**T19C3.5, Uncharacterized protein T19C3.5, Caenorhabditis elegans [Q10011]**

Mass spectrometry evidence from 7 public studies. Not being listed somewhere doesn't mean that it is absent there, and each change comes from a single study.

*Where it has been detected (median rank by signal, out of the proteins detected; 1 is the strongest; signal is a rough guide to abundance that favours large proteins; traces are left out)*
* adult worm	no. 1300 of 1900 (1 study)
* whole organism	no. 2800 of 4200 (2 studies, 2300 to 3200)

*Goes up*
* adult day 10 vs adult day 5 [single whole adult Caenorhabditis elegans worms]: 1.8-fold (n=10)
* day 6 vs day 0, wild type [insoluble protein aggregates from Caenorhabditis elegans]: 1.8-fold (n=3)
* ufd-3 mutant vs wild type [whole Caenorhabditis elegans worms]: 2.2-fold (n=3)
* day 15 vs day 1 of adulthood, wild type [whole adult C. elegans worms]: 4-fold (n=4)
* adult day 12 vs adult day 2, both control RNAi [whole adult Caenorhabditis elegans worms fed E. coli HT115]: 4.3-fold (n=5)

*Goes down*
* daf-2(e1370) vs wild type, both at day 15 of adulthood [whole adult C. elegans worms]: 2.5-fold (n=4)